**Mus musculus Prap1 (Proline-rich acidic protein 1)**

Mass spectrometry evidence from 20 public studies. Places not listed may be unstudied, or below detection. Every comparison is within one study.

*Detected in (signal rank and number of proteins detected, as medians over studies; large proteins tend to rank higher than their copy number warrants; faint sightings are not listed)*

- cerebrospinal fluid  #400 of 1100 (7 studies, 240 to 480)
- amniotic fluid  #280 of 530 (1 study)
- blood plasma  #660 of 1100 (3 studies, 400 to 1200)
- intestine  #2400 of 7600 (3 studies, 1500 to 3300)
- small intestine  #2400 of 5200 (1 study)

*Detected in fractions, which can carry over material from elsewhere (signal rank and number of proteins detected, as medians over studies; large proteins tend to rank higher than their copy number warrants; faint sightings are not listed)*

- blood serum, LDL  #75 of 400 (1 study)
- blood serum, VLDL  #120 of 960 (1 study)

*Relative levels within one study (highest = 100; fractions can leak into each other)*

- small intestine 100, kidney 34

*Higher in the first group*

- primary hepatocytes isolated from mouse liver, cultured | Lrrc58 siRNA A vs scramble siRNA | 3.8× (n=5)
- primary hepatocytes isolated from mouse liver, cultured | Lrrc58 siRNA B vs scramble siRNA | 2× (n=5)
- mini-gut organoids grown from mouse Lgr5+ intestinal stem cells in Matrigel | differentiated enterocyte-like state (Wnt inhibition with IWP-2) vs crypt-like state (Wnt stimulation with CHIR99021) | 3.5× (n=3)
- mini-gut organoids grown in Matrigel from mouse Lgr5+ intestinal stem cells | differentiated (Wnt inhibition, IWP-2) vs crypt-like (Wnt stimulation, CHIR99021) | 3.5× (n=3)
- 24 h urine collections from adult LRP2(fl/fl);apoE-Cre mice | proximal tubule megalin deletion vs Cre-negative control, before cardiac arrest and CPR | 31× (n=2)

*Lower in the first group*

- primary hepatocytes isolated from liver of adult male C57BL/6NTac mice and 2D-cultured vs liver of adult male C57BL/6NTac mice | 24 h 2D culture of primary hepatocytes vs whole liver | quantified only in Liver (n=8)